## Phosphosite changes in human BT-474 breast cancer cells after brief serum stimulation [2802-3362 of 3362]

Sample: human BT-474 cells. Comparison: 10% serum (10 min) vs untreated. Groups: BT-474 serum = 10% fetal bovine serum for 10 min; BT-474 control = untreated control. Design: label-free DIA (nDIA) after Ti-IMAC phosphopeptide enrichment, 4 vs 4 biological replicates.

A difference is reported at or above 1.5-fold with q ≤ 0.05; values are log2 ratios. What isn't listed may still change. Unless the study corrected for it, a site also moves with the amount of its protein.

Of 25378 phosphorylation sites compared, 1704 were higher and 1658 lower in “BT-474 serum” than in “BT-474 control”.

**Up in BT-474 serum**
  ABCC3 S908 [O15438]  +0.8
  ABCC3 S911 [O15438]  +0.8
  ADD1 S12 [P35611]  +0.8
  MYCBP2 S3505 [O75592]  +0.8
  SKA3 T360 [Q8IX90]  +0.8
  DPF2 S142 [Q92785]  +0.8
  ZNF609 T823 [O15014]  +0.8
  DBF4 S354 [Q9UBU7]  +0.8
  GLI3 S295 [P10071]  +0.8
  UCK1 S253 [Q9HA47]  +0.8
  RB1 S624 [P06400]  +0.8
  PAK6 S165 [Q9NQU5]  +0.8
  BMAL1 S42 [O00327]  +0.8
  ZNF148 S412 [Q9UQR1]  +0.8
  EPB41L4A S426 [Q9HCS5]  +0.8
  ARFGEF1 S234 [Q9Y6D6]  +0.8
  TNRC18 T1042 [O15417]  +0.8
  JUN S63 [P05412]  +0.8
  NHSL3 S280 [Q9P206]  +0.8
  PTPN3 S357 [P26045]  +0.8
  SRRM2 S2272 [Q9UQ35]  +0.8
  FAM168A S124 [Q92567]  +0.8
  KMT5C T416 [Q86Y97]  +0.8
  SSBP3 T360 [Q9BWW4]  +0.8
  RC3H2 S808 [Q9HBD1]  +0.8
  ZFC3H1 S1046 [O60293]  +0.8
  SF3A1 T383 [Q15459]  +0.8
  EIF2AK3 S715 [Q9NZJ5]  +0.8
  FAM13A Y656 [O94988]  +0.8
  FUBP3 S255 [Q96I24]  +0.8
  TCF12 S142 [Q99081]  +0.8
  TRAF3IP2 S383 [O43734]  +0.8
  TNK2 Y827 [Q07912]  +0.8
  TRIM33 S644 [Q9UPN9]  +0.8
  MYO9A Y1804 [B2RTY4]  +0.8
  MRTFB S211 [Q9ULH7]  +0.8
  SOX11 S278 [P35716]  +0.8
  TRIM56 S469 [Q9BRZ2]  +0.8
  MKI67 S2588 [P46013]  +0.8
  PDXDC1 T414 [Q6P996]  +0.8
  IRAK1 S131 [P51617]  +0.8
  LRBA S1488 [P50851]  +0.8
  AKAP1 S151 [Q92667]  +0.8
  FRMD4A S694 [Q9P2Q2]  +0.8
  ITGB4 S1454 [P16144]  +0.8
  GIGYF2 S189 [Q6Y7W6]  +0.8
  RGL2 S409 [O15211]  +0.8
  TACC3 S71 [Q9Y6A5]  +0.8
  ERF S327 [P50548]  +0.8
  CRTC2 S433 [Q53ET0]  +0.8
  ZNF304 S127 [Q9HCX3]  +0.8
  PRRC2A S1004 [P48634]  +0.8
  EIF4EBP1 S83 [Q13541]  +0.8
  RNF214 S501 [Q8ND24]  +0.8
  STAG2 T1118 [Q8N3U4]  +0.8
  ARHGAP5 S1195 [Q13017]  +0.8
  PHC2 S751 [Q8IXK0]  +0.8
  KIAA0586 S822 [Q9BVV6]  +0.8
  KIF2C S115 [Q99661]  +0.8
  RACGAP1 S203 [Q9H0H5]  +0.8
  NDRG2 S332 [Q9UN36]  +0.8
  CEP170 S879 [Q5SW79]  +0.8
  ARK2N S66 [Q96B23]  +0.8
  SYNE1 S8250 [Q8NF91]  +0.8
  GULP1 T208 [Q9UBP9]  +0.8
  SHANK2 S1732 [Q9UPX8]  +0.8
  GORASP2 T222 [Q9H8Y8]  +0.8
  RTEL1 S779 [Q9NZ71]  +0.8
  ABL2 S936 [P42684]  +0.8
  AKAP13 S1857 [Q12802]  +0.8
  PCIF1 T150 [Q9H4Z3]  +0.8
  DOT1L S786 [Q8TEK3]  +0.8
  WIZ S1480 [O95785]  +0.8
  KMT2D T2240 [O14686]  +0.8
  USP36 S939 [Q9P275]  +0.8
  HBP1 S380 [O60381]  +0.8
  KIAA1217 S1794 [Q5T5P2]  +0.8
  TTK S281 [P33981]  +0.8
  EIF4G1 S1231 [Q04637]  +0.8
  REPS1 S482 [Q96D71]  +0.8
  RESF1 S1708 [Q9HCM1]  +0.8
  POLA1 S186 [P09884]  +0.8
  ARHGEF5 S1139 [Q12774]  +0.8
  DCAF1 S979 [Q9Y4B6]  +0.8
  PRR15 S114 [Q8IV56]  +0.8
  RAF1 S301 [P04049]  +0.8
  GPATCH8 S1107 [Q9UKJ3]  +0.7
  INPPL1 Y986 [O15357]  +0.7
  PDLIM2 S197 [Q96JY6]  +0.7
  ABI1 T215 [Q8IZP0]  +0.7
  MFF T138 [Q9GZY8]  +0.7
  NEDD1 S411 [Q8NHV4]  +0.7
  SPAG9 T276 [O60271]  +0.7
  CRYBG3 S636 [Q68DQ2]  +0.7
  AMFR S516 [Q9UKV5]  +0.7
  UBXN2B S56 [Q14CS0]  +0.7
  UBXN2B T59 [Q14CS0]  +0.7
  TCF12 S98 [Q99081]  +0.7
  TXLNA S515 [P40222]  +0.7
  DNTTIP2 T610 [Q5QJE6]  +0.7
  TEX264 S244 [Q9Y6I9]  +0.7
  CIC S1082 [Q96RK0]  +0.7
  RICTOR S1396 [Q6R327]  +0.7
  CTNND2 T1042 [Q9UQB3]  +0.7
  PPP1R9B S205 [Q96SB3]  +0.7
  MTUS1 S1255 [Q9ULD2]  +0.7
  PPP1R18 S432 [Q6NYC8]  +0.7
  CRTC2 S624 [Q53ET0]  +0.7
  RRP1B S736 [Q14684]  +0.7
  PITPNM2 S400 [Q9BZ72]  +0.7
  EPN1 S435 [Q9Y6I3]  +0.7
  OCLN S358 [Q16625]  +0.7
  SARG S385 [Q9BW04]  +0.7
  EDC4 S780 [Q6P2E9]  +0.7
  MIB2 S251 [Q96AX9]  +0.7
  E2F4 S218 [Q16254]  +0.7
  MYO18A S164 [Q92614]  +0.7
  MAST4 S1779 [O15021]  +0.7
  SEC16A S1964 [O15027]  +0.7
  NIBAN2 S696 [Q96TA1]  +0.7
  NIBAN2 S692 [Q96TA1]  +0.7
  EIF4ENIF1 S693 [Q9NRA8]  +0.7
  BTBD1 S30 [Q9H0C5]  +0.7
  SLC4A2 S173 [P04920]  +0.7
  DENND1A T519 [Q8TEH3]  +0.7
  KIAA1671 S1760 [Q9BY89]  +0.7
  SHROOM2 S1039 [Q13796]  +0.7
  ASXL2 S224 [Q76L83]  +0.7
  PRKD1 S208 [Q15139]  +0.7
  ITCH S236 [Q96J02]  +0.7
  PIK3C2A S259 [O00443]  +0.7
  SEC16A T2054 [O15027]  +0.7
  PPP2R5E T7 [Q16537]  +0.7
  AHNAK T4564 [Q09666]  +0.7
  MATR3 T150 [P43243]  +0.7
  KNL1 S1076 [Q8NG31]  +0.7
  ZNF503 S102 [Q96F45]  +0.7
  MISP S156 [Q8IVT2]  +0.7
  SPECC1 S847 [Q5M775]  +0.7
  ARFGAP1 T189 [Q8N6T3]  +0.7
  KDF1 S209 [Q8NAX2]  +0.7
  MGA S851 [Q8IWI9]  +0.7
  ARHGEF40 S1474 [Q8TER5]  +0.7
  MLXIP S86 [Q9HAP2]  +0.7
  FOXO3 S294 [O43524]  +0.7
  FARP2 T34 [O94887]  +0.7
  SH2D4A S315 [Q9H788]  +0.7
  GBF1 S1774 [Q92538]  +0.7
  PKN1 S112 [Q16512]  +0.7
  GAB1 S551 [Q13480]  +0.7
  KIAA1671 S1757 [Q9BY89]  +0.7
  CDKL5 Y469 [O76039]  +0.7
  TRIP6 S142 [Q15654]  +0.7
  DCAF6 S336 [Q58WW2]  +0.7
  ARHGAP32 S856 [A7KAX9]  +0.7
  CLASP1 S646 [Q7Z460]  +0.7
  MAP2K2 S226 [P36507]  +0.7
  EPB41L5 S436 [Q9HCM4]  +0.7
  NUP214 T437 [P35658]  +0.7
  PROSER2 S215 [Q86WR7]  +0.7
  GIGYF1 S148 [O75420]  +0.7
  ARHGAP35 S1150 [Q9NRY4]  +0.7
  ANK3 S4298 [Q12955]  +0.7
  PHF14 S290 [O94880]  +0.7
  TJP1 S899 [Q07157]  +0.7
  BLM S499 [P54132]  +0.7
  MIDEAS S461 [Q6PJG2]  +0.7
  PREX1 S1182 [Q8TCU6]  +0.7
  HBS1L S67 [Q9Y450]  +0.7
  KIF22 S412 [Q14807]  +0.7
  SPECC1L S887 [Q69YQ0]  +0.7
  RTN4 S121 [Q9NQC3]  +0.7
  PI4KB T517 [Q9UBF8]  +0.7
  RBBP8NL S151 [Q8NC74]  +0.7
  TNKS1BP1 S1385 [Q9C0C2]  +0.7
  DOCK7 T142 [Q96N67]  +0.7
  HAUS6 T584 [Q7Z4H7]  +0.7
  CARMIL1 S1280 [Q5VZK9]  +0.7
  METTL3 S43 [Q86U44]  +0.7
  NUP214 S433 [P35658]  +0.7
  FAM193B S785 [Q96PV7]  +0.7
  WIZ S983 [O95785]  +0.7
  SH3BP5L S30 [Q7L8J4]  +0.7
  ELF2 S424 [Q15723]  +0.7
  SYTL2 S344 [Q9HCH5]  +0.7
  EMSY S1130 [Q7Z589]  +0.7
  GCC2 T1500 [Q8IWJ2]  +0.7
  WAC T293 [Q9BTA9]  +0.7
  TFAP2C S108 [Q92754]  +0.7
  ARK2N S69 [Q96B23]  +0.7
  RGS12 S195 [O14924]  +0.7
  SPAG9 T226 [O60271]  +0.7
  HDAC7 S109 [Q8WUI4]  +0.7
  N4BP3 S200 [O15049]  +0.7
  TNRC6C S1565 [Q9HCJ0]  +0.7
  CDC42SE2 S55 [Q9NRR3]  +0.7
  PLEKHG3 S1040 [A1L390]  +0.7
  LARP4B S398 [Q92615]  +0.7
  RNF135 S159 [Q8IUD6]  +0.7
  PPP1R13L S152 [Q8WUF5]  +0.7
  PLEKHG4B S1142 [Q96PX9]  +0.7
  HSPB1 S15 [P04792]  +0.7
  PARP2 S226 [Q9UGN5]  +0.7
  ARHGAP5 S968 [Q13017]  +0.7
  PGR S400 [P06401]  +0.7
  CAMSAP3 S334 [Q9P1Y5]  +0.7
  ANO8 S641 [Q9HCE9]  +0.7
  MLF1 S34 [P58340]  +0.7
  STAG2 T1112 [Q8N3U4]  +0.7
  SBNO1 S815 [A3KN83]  +0.7
  UBE2O S839 [Q9C0C9]  +0.7
  SMARCC2 T548 [Q8TAQ2]  +0.7
  TNS3 S1154 [Q68CZ2]  +0.7
  MARCKS S101 [P29966]  +0.7
  GGT7 S72 [Q9UJ14]  +0.7
  AHNAK S5763 [Q09666]  +0.7
  SEC16A S2022 [O15027]  +0.7
  PIMREG S16 [Q9BSJ6]  +0.7
  ZNF462 S1090 [Q96JM2]  +0.7
  PPP6R1 S759 [Q9UPN7]  +0.7
  MICAL1 S858 [Q8TDZ2]  +0.7
  PABIR1 S62 [Q96E09]  +0.7
  NHSL3 S145 [Q9P206]  +0.7
  PWWP3A S326 [Q2TAK8]  +0.7
  GTF2I S412 [P78347]  +0.7
  ARID5B S566 [Q14865]  +0.7
  CAMSAP2 S1319 [Q08AD1]  +0.7
  NUP153 T388 [P49790]  +0.7
  KMT2A T3028 [Q03164]  +0.7
  LIMD1 S272 and/or S277 [Q9UGP4]  +0.7
  ZMYM4 T217 [Q5VZL5]  +0.7
  STIL S753 [Q15468]  +0.7
  MYO9B S1405 [Q13459]  +0.7
  NHSL1 S1388 [Q5SYE7]  +0.7
  MSANTD2 T361 [Q6P1R3]  +0.6
  GOLGA3 S140 [Q08378]  +0.6
  ARHGAP12 S423 [Q8IWW6]  +0.6
  OFD1 S774 [O75665]  +0.6
  PPP1R13L S113 [Q8WUF5]  +0.6
  SLC19A1 S5 [P41440]  +0.6
  NUP153 Y637 [P49790]  +0.6
  MPRIP S619 [Q6WCQ1]  +0.6
  VAPA S214 [Q9P0L0]  +0.6
  ADCY9 T1275 [O60503]  +0.6
  SVIL S50 [O95425]  +0.6
  SCRIB S1232 [Q14160]  +0.6
  AKAP9 S3842 [Q99996]  +0.6
  RAPGEF1 S335 [Q13905]  +0.6
  RNF8 S157 [O76064]  +0.6
  AEBP2 S206 [Q6ZN18]  +0.6
  APBA2 S283 [Q99767]  +0.6
  ELOA S516 [Q14241]  +0.6
  SRRM2 S1152 [Q9UQ35]  +0.6
  RTF1 S697 [Q92541]  +0.6
  CAMSAP3 S554 [Q9P1Y5]  +0.6
  CTTN S405 [Q14247]  +0.6
  RREB1 S1140 [Q92766]  +0.6
  WASL Y256 [O00401]  +0.6
  WIPF2 S267 [Q8TF74]  +0.6
  CRYBG1 S892 [Q9Y4K1]  +0.6
  CAMKK1 S458 [Q8N5S9]  +0.6
  TJAP1 S214 [Q5JTD0]  +0.6
  CDCA5 S75 [Q96FF9]  +0.6
  BCAR3 S83 [O75815]  +0.6
  EPS15L1 S593 [Q9UBC2]  +0.6
  MICAL3 S1310 [Q7RTP6]  +0.6
  RIOK1 S22 [Q9BRS2]  +0.6
  HID1 T620 [Q8IV36]  +0.6
  MED13 S481 [Q9UHV7]  +0.6
  MKI67 T1923 [P46013]  +0.6
  DCTN1 T108 [Q14203]  +0.6
  KIF4A S801 [O95239]  +0.6
  CLCC1 S438 [Q96S66]  +0.6
  STAT3 S727 [P40763]  +0.6
  PHKA2 S735 [P46019]  +0.6
  ZZEF1 S1518 [O43149]  +0.6
  SHB S388 [Q15464]  +0.6
  POU2F1 S370 [P14859]  +0.6
  FHOD1 S523 [Q9Y613]  +0.6
  OGFR S645 [Q9NZT2]  +0.6
  ESPN S647 [B1AK53]  +0.6
  ABCC4 T646 [O15439]  +0.6
  ARHGEF1 S863 [Q92888]  +0.6
  DBNL S283 [Q9UJU6]  +0.6
  OGFR S585 [Q9NZT2]  +0.6
  CRTC2 S460 [Q53ET0]  +0.6
  SAMD4B S252 [Q5PRF9]  +0.6
  CDV3 T182 [Q9UKY7]  +0.6
  CDC42EP3 S144 [Q9UKI2]  +0.6
  INCENP S72 [Q9NQS7]  +0.6
  MAVS S165 [Q7Z434]  +0.6
  TNKS1BP1 S228 [Q9C0C2]  +0.6
  RIOK3 S8 [O14730]  +0.6
  YAP1 S367 [P46937]  +0.6
  APBB2 S123 [Q92870]  +0.6
  ARID1A S1513 [O14497]  +0.6
  TBC1D14 S91 [Q9P2M4]  +0.6
  FAM83H S1061 [Q6ZRV2]  +0.6
  TCF3 S359 [P15923]  +0.6
  TOM1L1 S321 [O75674]  +0.6
  ZNF397 S238 [Q8NF99]  +0.6
  MAP3K2 S514 [Q9Y2U5]  +0.6
  ATG2A S1630 [Q2TAZ0]  +0.6
  BCL9L S975 [Q86UU0]  +0.6

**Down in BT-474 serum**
  PWWP3A S540 [Q2TAK8]  -0.8
  NUP107 S37 [P57740]  -0.8
  XIAP S406 [P98170]  -0.8
  AKIRIN2 S57 [Q53H80]  -0.8
  PLEKHG4B S369 [Q96PX9]  -0.8
  ARHGAP29 S171 [Q52LW3]  -0.8
  C1orf226 S73 [A1L170]  -0.8
  HDAC4 S210 [P56524]  -0.8
  RIMS2 S1205 [Q9UQ26]  -0.8
  ARHGEF16 S208 [Q5VV41]  -0.8
  ANKRD11 S609 [Q6UB99]  -0.8
  TNKS1BP1 S1602 [Q9C0C2]  -0.8
  PRKCD S130 [Q05655]  -0.8
  DDX3X S605 [O00571]  -0.8
  CCDC88C S1601 [Q9P219]  -0.8
  CDKAL1 S446 [Q5VV42]  -0.8
  KDM6A S769 [O15550]  -0.8
  ANKRD27 T1023 [Q96NW4]  -0.8
  F11R S296 [Q9Y624]  -0.8
  HEXIM2 S81 [Q96MH2]  -0.8
  JUP Y20 [P14923]  -0.8
  POLA2 S152 [Q14181]  -0.8
  MIA2 S1156 [Q96PC5]  -0.8
  MAST2 S1644 [Q6P0Q8]  -0.8
  BCL9L S991 [Q86UU0]  -0.8
  CPSF4 S202 [O95639]  -0.8
  SPTAN1 S1031 [Q13813]  -0.8
  BCL9L S987 [Q86UU0]  -0.8
  JUND S255 [P17535]  -0.8
  WDR46 S41 [O15213]  -0.8
  PKP2 S294 [Q99959]  -0.8
  UNC45A T8 [Q9H3U1]  -0.8
  NBEAL2 S2742 [Q6ZNJ1]  -0.8
  NHSL2 S770 [Q5HYW2]  -0.8
  PRAG1 S510 [Q86YV5]  -0.8
  MARVELD3 T123 [Q96A59]  -0.8
  EVPL S1791 [Q92817]  -0.8
  KRT18 S15 [P05783]  -0.8
  SSH1 S9 [Q8WYL5]  -0.8
  ARID5B S688 [Q14865]  -0.8
  LASP1 S99 [Q14847]  -0.8
  KCMF1 S2 [Q9P0J7]  -0.8
  EPB41 Y660 [P11171]  -0.8
  ARHGAP32 S1058 [A7KAX9]  -0.8
  TMEM230 S24 [Q96A57]  -0.8
  BAIAP2L1 T248 [Q9UHR4]  -0.8
  ABCC1 S915 [P33527]  -0.8
  PROSER2 T45 [Q86WR7]  -0.8
  CFAP97 S497 [Q9P2B7]  -0.8
  USO1 S106 [O60763]  -0.8
  ATXN1L T456 [P0C7T5]  -0.8
  PRAG1 S826 [Q86YV5]  -0.8
  ARID3A S362 [Q99856]  -0.8
  NOL4L S130 [Q96MY1]  -0.8
  WDR33 S7 [Q9C0J8]  -0.8
  EVL S331 [Q9UI08]  -0.8
  PPFIBP2 S799 [Q8ND30]  -0.8
  TRIM33 T815 [Q9UPN9]  -0.8
  CAMK2B S276 [Q13554]  -0.8
  SLC12A2 T217 [P55011]  -0.8
  SLC39A14 S311 [Q15043]  -0.8
  DBNL S269 [Q9UJU6]  -0.8
  YAP1 S61 [P46937]  -0.8
  CDC42BPA S1611 [Q5VT25]  -0.8
  SMPD4 S285 [Q9NXE4]  -0.8
  FAM83H S936 [Q6ZRV2]  -0.8
  KIAA1671 S508 [Q9BY89]  -0.8
  ZC3H3 S866 [Q8IXZ2]  -0.8
  MAST2 S1429 [Q6P0Q8]  -0.8
  MAST2 S1256 [Q6P0Q8]  -0.8
  AHNAK S4130 and/or S4594 [Q09666]  -0.8
  DENND2B S48 [P78524]  -0.8
  PRIMPOL S255 [Q96LW4]  -0.8
  PRKCD T507 [Q05655]  -0.7
  CDC25B S89 [P30305]  -0.7
  PRAG1 S696 [Q86YV5]  -0.7
  PLCH1 S1012 [Q4KWH8]  -0.7
  MTMR12 S564 [Q9C0I1]  -0.7
  RHPN2 S639 [Q8IUC4]  -0.7
  MEF2D S231 [Q14814]  -0.7
  OFD1 S720 [O75665]  -0.7
  LIMA1 S369 [Q9UHB6]  -0.7
  ESCO2 S29 [Q56NI9]  -0.7
  MARK2 S533 [Q7KZI7]  -0.7
  ERBB2 S1066 [P04626]  -0.7
  SNAP29 S77 [O95721]  -0.7
  CTNNAL1 S374 [Q9UBT7]  -0.7
  AHNAK S5782 [Q09666]  -0.7
  CTNNB1 Y30 [P35222]  -0.7
  SCLT1 S681 [Q96NL6]  -0.7
  PKP3 S115 [Q9Y446]  -0.7
  MAPT S673 [P10636]  -0.7
  UBN1 S1025 [Q9NPG3]  -0.7
  UNG T60 [P13051]  -0.7
  OSBPL10 S201 [Q9BXB5]  -0.7
  SHROOM3 S213 [Q8TF72]  -0.7
  PDAP1 S176 [Q13442]  -0.7
  WWC3 S586 [Q9ULE0]  -0.7
  VPS13B S414 [Q7Z7G8]  -0.7
  KIDINS220 S1681 [Q9ULH0]  -0.7
  RIF1 S2176 [Q5UIP0]  -0.7
  GRB7 S81 [Q14451]  -0.7
  CENPB S156 [P07199]  -0.7
  OSBPL11 S174 [Q9BXB4]  -0.7
  TRIM25 S100 [Q14258]  -0.7
  LZTS2 S178 [Q9BRK4]  -0.7
  BORA S252 [Q6PGQ7]  -0.7
  ITPK1 S396 [Q13572]  -0.7
  AKT2 S126 [P31751]  -0.7
  ANK3 S934 [Q12955]  -0.7
  PLEKHA1 S332 [Q9HB21]  -0.7
  ARHGEF12 S41 [Q9NZN5]  -0.7
  DONSON S34 [Q9NYP3]  -0.7
  GPR39 S421 [O43194]  -0.7
  DLX3 S209 [O60479]  -0.7
  SVIL S707 [O95425]  -0.7
  MAP2K7 T42 [O14733]  -0.7
  TAF3 T794 [Q5VWG9]  -0.7
  SASH1 S407 [O94885]  -0.7
  MASTL T519 [Q96GX5]  -0.7
  CREM S271 [Q03060]  -0.7
  ZNF407 S1262 [Q9C0G0]  -0.7
  ESYT2 S761 [A0FGR8]  -0.7
  ESYT2 S758 [A0FGR8]  -0.7
  IQSEC1 S89 [Q6DN90]  -0.7
  SRRM2 S783 [Q9UQ35]  -0.7
  VTI1B S127 [Q9UEU0]  -0.7
  RB1CC1 S629 [Q8TDY2]  -0.7
  CREBBP S2351 [Q92793]  -0.7
  BCLAF1 S177 [Q9NYF8]  -0.7
  SHROOM2 S897 [Q13796]  -0.7
  CAMSAP1 S1427 [Q5T5Y3]  -0.7
  KAT7 S57 [O95251]  -0.7
  DUS3L T273 [Q96G46]  -0.7
  RIMS2 S513 [Q9UQ26]  -0.7
  TSC22D4 S165 [Q9Y3Q8]  -0.7
  TRIM28 S594 [Q13263]  -0.7
  RBM34 S28 [P42696]  -0.7
  ATF2 S307 [P15336]  -0.7
  MAP3K20 S593 [Q9NYL2]  -0.7
  PLEKHA7 S643 [Q6IQ23]  -0.7
  NDRG2 S350 [Q9UN36]  -0.7
  FLNA S860 [P21333]  -0.7
  BTF3L4 S109 [Q96K17]  -0.7
  FGD6 S692 [Q6ZV73]  -0.7
  PACS2 S416 [Q86VP3]  -0.7
  AHNAK S5749 [Q09666]  -0.7
  HSPB1 S86 [P04792]  -0.7
  ARFGAP2 S368 [Q8N6H7]  -0.7
  ANLN T364 [Q9NQW6]  -0.7
  AFDN S1083 [P55196]  -0.7
  STX6 S152 [O43752]  -0.7
  BAZ2B S728 [Q9UIF8]  -0.7
  TBC1D4 T568 [O60343]  -0.7
  MYO18A S145 [Q92614]  -0.7
  DOCK7 S30 [Q96N67]  -0.7
  CEP131 S47 [Q9UPN4]  -0.7
  ATAD2 T1158 [Q6PL18]  -0.7
  PSMD11 S14 [O00231]  -0.7
  PPIP5K1 S987 [Q6PFW1]  -0.7
  RALGAPA2 S820 [Q2PPJ7]  -0.7
  SPRY4 Y52 [Q9C004]  -0.7
  MPG S78 [P29372]  -0.7
  ARHGEF17 T35 [Q96PE2]  -0.7
  HIVEP1 S1753 [P15822]  -0.7
  SPTAN1 S1323 [Q13813]  -0.7
  BCL9L S926 [Q86UU0]  -0.7
  MBP S96 [P02686]  -0.7
  MTCL1 S196 [Q9Y4B5]  -0.7
  COBL S61 [O75128]  -0.7
  DCP1B S147 [Q8IZD4]  -0.7
  DOCK7 S1432 [Q96N67]  -0.6
  TANC1 S63 [Q9C0D5]  -0.6
  TULP4 S1374 [Q9NRJ4]  -0.6
  UBE2O S401 [Q9C0C9]  -0.6
  MEF2A S235 [Q02078]  -0.6
  RHBDF2 S113 [Q6PJF5]  -0.6
  CAMK2B S423 [Q13554]  -0.6
  NCL S563 [P19338]  -0.6
  MPLKIP T10 [Q8TAP9]  -0.6
  SRCIN1 S169 [Q9C0H9]  -0.6
  LARP1 S774 [Q6PKG0]  -0.6
  FLOT2 Y241 [Q14254]  -0.6
  SHROOM2 S1036 [Q13796]  -0.6
  EIF4ENIF1 T769 [Q9NRA8]  -0.6
  CTNND2 S474 [Q9UQB3]  -0.6
  PTPN1 S50 [P18031]  -0.6
  NCKAP5L S493 [Q9HCH0]  -0.6
  KANSL3 S511 and/or S515 [Q9P2N6]  -0.6
  PML S518 [P29590]  -0.6
  GRIPAP1 S666 [Q4V328]  -0.6
  EIF2B4 S191 [Q9UI10]  -0.6
  AHNAK S4258 [Q09666]  -0.6
  AHNAK S4002 [Q09666]  -0.6
  AHNAK S4460 [Q09666]  -0.6
  AHNAK S2580 [Q09666]  -0.6
  MIA2 S1255 [Q96PC5]  -0.6
  NRK S855 [Q7Z2Y5]  -0.6
  TNRC18 S611 [O15417]  -0.6
  C2CD5 S305 [Q86YS7]  -0.6
  TBC1D5 S541 [Q92609]  -0.6
  SF3B2 S307 [Q13435]  -0.6
  TRIM28 S50 [Q13263]  -0.6
  PLEKHG4B S1085 [Q96PX9]  -0.6
  FAM83H S411 [Q6ZRV2]  -0.6
  SSR1 S268 [P43307]  -0.6
  ZMYM4 S1241 [Q5VZL5]  -0.6
  CRACDL T837 [Q6NV74]  -0.6
  HYCC1 S415 [Q9BYI3]  -0.6
  HPS5 S534 [Q9UPZ3]  -0.6
  TAF6 S634 [P49848]  -0.6
  LIMD1 S316 [Q9UGP4]  -0.6
  YEATS2 S465 [Q9ULM3]  -0.6
  PLEKHG3 S1081 [A1L390]  -0.6
  REV1 S1108 [Q9UBZ9]  -0.6
  DENND4C S1099 [Q5VZ89]  -0.6
  VIPAS39 S121 [Q9H9C1]  -0.6
  RAB40C S242 [Q96S21]  -0.6
  TICRR S1078 [Q7Z2Z1]  -0.6
  SLC20A2 S316 [Q08357]  -0.6
  PPP1R13L S526 [Q8WUF5]  -0.6
  PAK6 S263 [Q9NQU5]  -0.6
  VAMP3 S11 [Q15836]  -0.6
  ITGB1BP1 S34 [O14713]  -0.6
  CWC25 S170 [Q9NXE8]  -0.6
  SNX29 S372 [Q8TEQ0]  -0.6
  ZNF317 S5 [Q96PQ6]  -0.6
  PRKAR1A S77 [P10644]  -0.6
  SIPA1L1 S1087 [O43166]  -0.6
  SRCAP S568 [Q6ZRS2]  -0.6
  PLEKHG3 S643 [A1L390]  -0.6
  KIAA1217 S169 [Q5T5P2]  -0.6
  CHORDC1 T199 [Q9UHD1]  -0.6
  MEF2D S180 [Q14814]  -0.6
  EEF2K S72 [O00418]  -0.6
  AHNAK S3672 [Q09666]  -0.6
  PITPNM3 S928 [Q9BZ71]  -0.6
  DENND4C S1640 [Q5VZ89]  -0.6
  WEE1 T190 [P30291]  -0.6
  SYMPK S510 [Q92797]  -0.6
  RIN2 S366 [Q8WYP3]  -0.6
  MYL9 T19 [P24844]  -0.6
  UBE4B S105 [O95155]  -0.6
  DOCK7 S2129 [Q96N67]  -0.6
  TBC1D9B S432 [Q66K14]  -0.6
  THOC1 S2 [Q96FV9]  -0.6
  NOTCH2 S2081 [Q04721]  -0.6
  ADRA2C S358 [P18825]  -0.6
  ERBB2 Y1248 [P04626]  -0.6
  IQSEC1 S180 [Q6DN90]  -0.6
  PAK6 S179 [Q9NQU5]  -0.6
  MPZL1 S260 [O95297]  -0.6
  MAP7 S335 [Q14244]  -0.6
  SH2D3A S218 [Q9BRG2]  -0.6
  AHNAK S539 [Q09666]  -0.6
  PKP4 S447 [Q99569]  -0.6
  TNKS1BP1 S1158 [Q9C0C2]  -0.6